eef1akmt1 EEF1A lysine methyltransferase 1 in Danio rerio

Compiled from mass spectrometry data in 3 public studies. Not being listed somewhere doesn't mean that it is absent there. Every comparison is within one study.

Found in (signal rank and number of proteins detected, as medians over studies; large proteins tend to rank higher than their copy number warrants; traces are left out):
  embryo — no. 4100 of 7700 (1 study)
  PAC2 cells — no. 4100 of 6400 (1 study)
  larval trunk — no. 3900 of 5700 (1 study)

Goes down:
  zebrafish PAC2 embryonic cell line cultured cells; day 14 (stationary phase) vs day 8 (exponential phase): 1.6-fold (n=4)
  zebrafish PAC2 embryonic cell line cultured cells; day 28 (late stationary phase) vs day 4 (early exponential phase): 2.2-fold (n=3)
  zebrafish PAC2 embryonic cell line cultured cells; day 18 (early stationary phase) vs day 7 (mid-exponential phase): 2.2-fold (n=3)